Title: Caenorhabditis elegans C56G2.3, Uncharacterized protein C56G2.3

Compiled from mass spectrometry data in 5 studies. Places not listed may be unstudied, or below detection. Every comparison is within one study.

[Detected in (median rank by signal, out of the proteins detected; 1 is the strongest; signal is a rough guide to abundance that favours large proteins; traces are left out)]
* whole body; #3500 of 5700 (2 studies)
* young adult; #3300 of 4900 (1 study)

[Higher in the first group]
* whole adult Caenorhabditis elegans worms fed E. coli HT115; ncl-1 RNAi vs control RNAi at adult day 6: 1.7× (n=5)

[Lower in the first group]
* insoluble protein aggregates from Caenorhabditis elegans; day 6 vs day 0, wild type: 1.7× (n=3)